# opuAC, Glycine betaine-binding protein OpuAC, Bacillus subtilis

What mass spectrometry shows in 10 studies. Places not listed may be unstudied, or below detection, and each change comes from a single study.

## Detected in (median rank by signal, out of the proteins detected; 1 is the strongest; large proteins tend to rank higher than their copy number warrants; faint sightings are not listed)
• spores [rank 480 of 1500 (2 studies, 420 to 540)]
• pellicle biofilm [rank 800 of 2500 (1 study)]
• cultured cells [rank 680 of 1700 (5 studies, 540 to 850)]
• spores and germinating cells [rank 850 of 1500 (1 study)]

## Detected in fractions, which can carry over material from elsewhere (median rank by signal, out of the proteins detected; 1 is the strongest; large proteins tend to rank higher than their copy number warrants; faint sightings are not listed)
• cultured cells, cytosol [rank 230 of 1100 (1 study)]

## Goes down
• Bacillus subtilis PY79 cells with clean deletion of rsbRA-rsbS and all other stressosome components | 3% ethanol (60 min) vs untreated, in stressosome deletion strain | 1.9× (n=3)
• Bacillus subtilis PY79 cells with stop codons in rsbRA and rsbS and deletion of other stressosome components | 3% ethanol (60 min) vs untreated, in rsbRA/rsbS stop-codon strain | 1.8× (n=3)
• Bacillus subtilis 168 cells grown in LB | transition phase vs late exponential phase, ymcA deletion | 1.7× (n=4)